**Rattus norvegicus Agpat1 (1-acyl-sn-glycerol-3-phosphate acyltransferase)**

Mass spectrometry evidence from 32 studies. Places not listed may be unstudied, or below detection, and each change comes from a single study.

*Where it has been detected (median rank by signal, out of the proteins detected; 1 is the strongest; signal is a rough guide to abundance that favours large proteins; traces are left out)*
* INS-1E cells — #1900 of 10000 (1 study)
* brain — #1700 of 5700 (2 studies, 1300 to 2100)
* kidney tubules — #1700 of 5900 (1 study)
* cerebellar white matter — #1600 of 4900 (1 study)
* glomerulus — #1900 of 6200 (1 study)
* spinal cord — #2000 of 6700 (2 studies, 600 to 3400)
* kidney — #2300 of 7300 (3 studies, 1200 to 2600)
* hippocampus — #2000 of 5200 (6 studies, 1400 to 2800)
* cerebellum molecular layer — #2000 of 5100 (1 study)
* neurointermediate lobe of pituitary — #2700 of 7400 (2 studies, 1900 to 3500)
* cerebral cortex — #2000 of 3900 (1 study)
* primitive heart tube — #2800 of 7100 (1 study)
* trigeminal ganglion — #2300 of 4800 (1 study)
* medial amygdala — #2300 of 4500 (1 study)
* oligodendrocyte precursor cells — #2200 of 3400 (1 study)
* heart primordium — #3300 of 7200 (1 study)
* NR8383 cells — #3000 of 6000 (1 study)
* frontal cortex — #3000 of 5800 (2 studies, 1500 to 4600)
* bone marrow mesenchymal stromal cells — #3700 of 7300 (1 study)
* atrial cardiomyocytes — #2800 of 4400 (1 study)
* submandibular gland — #3100 of 4700 (1 study)
* left atrium — #3900 of 5600 (1 study)

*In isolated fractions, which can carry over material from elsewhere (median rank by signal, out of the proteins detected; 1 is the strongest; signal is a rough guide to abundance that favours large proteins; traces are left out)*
* INS-1E cells, membranes — #830 of 9300 (1 study)
* brain, synaptic vesicles — #670 of 3200 (1 study)

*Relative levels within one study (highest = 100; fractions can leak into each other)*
* fractions of INS-1E cells: membranes 100, whole 39, nucleus 14

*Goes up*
* angiotumoroids of primary rat breast tumor cells co-cultured with adipose-derived microvascular fragments in low-attachment culture vs spheroids of rat adipose-derived microvascular fragments grown in low-attachment culture | angiotumoroid (tumor cells plus microvascular fragments) vs microvascular fragment spheroid | 1.6× (n=4)
* neonatal rat ventricular myocytes in culture | Tbx18 transduction vs GFP transduction | 1.3× (n=5)

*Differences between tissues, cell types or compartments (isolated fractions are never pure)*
* Rattus norvegicus INS-1E cells | membrane fraction vs total lysate | 2.1× higher (n=3)
* Rattus norvegicus INS-1E cells | nucleus vs total lysate | 2.4× lower (n=3)
* Rattus norvegicus | lung vs kidney | 3.2× lower (n=4)
* Rattus norvegicus | testis vs kidney | 2.5× lower (n=4)